== Calponin (CNN2), Gallus gallus ==

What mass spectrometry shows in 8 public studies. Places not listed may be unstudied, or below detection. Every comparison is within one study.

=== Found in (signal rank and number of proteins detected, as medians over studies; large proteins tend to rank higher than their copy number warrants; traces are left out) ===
* chondrogenic micromass culture | #560 of 5900 (1 study)
* bursa of Fabricius (Gallus gallus with Reticuloendotheliosis virus) | #1400 of 5600 (1 study)
* embryonic fibroblasts | #1200 of 2300 (1 study)
* brain | #2500 of 6300 (1 study)
* liver | #2500 of 5300 (1 study)
* midbrain | #2700 of 5800 (1 study)
* DT40 cells | #2900 of 5100 (2 studies, 2200 to 3600)

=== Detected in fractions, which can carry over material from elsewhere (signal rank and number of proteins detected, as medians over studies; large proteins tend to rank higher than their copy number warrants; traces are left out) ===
* DT40 cells, chromatin | #1700 of 5700 (1 study)

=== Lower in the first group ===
* day 15 vs day 1 of chondrogenic culture — chondrogenic micromass cultures from chicken embryonic limb bud chondroprogenitor cells — 1.8x (n=3)
* day 6 vs day 1 of chondrogenic culture — chondrogenic micromass cultures from chicken embryonic limb bud chondroprogenitor cells — 13x (n=3)